Title: WASHC1 WASH complex subunit 1 in Bos taurus [A7Z063]

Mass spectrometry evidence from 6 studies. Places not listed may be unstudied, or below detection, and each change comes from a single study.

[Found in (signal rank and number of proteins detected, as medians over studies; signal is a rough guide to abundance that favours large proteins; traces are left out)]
4-6 cell embryo  #700 of 1600 (1 study)
kidney  #1500 of 5200 (1 study)
8-12 cell embryo  #860 of 1600 (1 study)
embryo  #1100 of 1700 (1 study)
MDBK cells  #1700 of 3100 (1 study)
MDBK cells (Bos taurus with Caprine alphaherpesvirus 1)  #1700 of 3100 (1 study)
testis  #2200 of 4400 (1 study)
arcuate nucleus  #2800 of 4300 (1 study)